## Solute carrier organic anion transporter family member 1C1 (Slco1c1), Mus musculus

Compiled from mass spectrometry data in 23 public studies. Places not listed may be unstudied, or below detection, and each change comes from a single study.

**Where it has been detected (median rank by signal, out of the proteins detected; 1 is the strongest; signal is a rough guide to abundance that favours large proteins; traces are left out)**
* cerebral microvessels — rank 940 of 2300 (1 study)
* brain endothelial cells — rank 1300 of 4300 (5 studies, 690 to 2900)
* femur — rank 2200 of 6200 (1 study)
* forebrain — rank 3100 of 7600 (1 study)
* pelvis — rank 3100 of 6100 (1 study)
* calvaria — rank 3000 of 4600 (1 study)
* forearm bone — rank 3600 of 6400 (1 study)
* brain — rank 3800 of 6600 (5 studies, 2200 to 4600)
* cerebral cortex — rank 4500 of 8600 (1 study)
* astrocytes — rank 4000 of 6200 (1 study)
* cortical astrocytes — rank 4100 of 6500 (1 study)
* hippocampus — rank 5000 of 8400 (1 study)
* striatum — rank 5100 of 8300 (2 studies)
* hippocampal neurons — rank 5400 of 8000 (1 study)

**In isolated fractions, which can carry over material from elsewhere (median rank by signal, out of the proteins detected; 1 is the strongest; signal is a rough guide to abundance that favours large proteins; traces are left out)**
* brain microvessels, microvascular fragments — rank 1700 of 9100 (1 study)

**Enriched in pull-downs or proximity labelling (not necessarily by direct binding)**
* streptavidin pull-downs of biotinylated proteins from isolated cortical blood vessels of adult mice with astrocyte-specific AAV expression; astrocyte TurboID endfoot pull-down vs tdTomato control pull-down, both PBS-injected: quantified only in TurboID PBS (n=3)
* streptavidin pull-downs of biotinylated proteins from isolated cortical blood vessels of adult mice with astrocyte-specific AAV expression; astrocyte TurboID endfoot pull-down vs tdTomato control pull-down, both LPS-injected: quantified only in TurboID LPS (n=3)
* biotinylated proteins captured from hippocampal CA1 of mice; PSD95-TurboID in stratum oriens vs control TurboID: 2.5-fold (n=4)

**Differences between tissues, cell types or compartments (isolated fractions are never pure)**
* Mus musculus; brain capillary fraction vs whole brain lysate: 13-fold higher (n=4)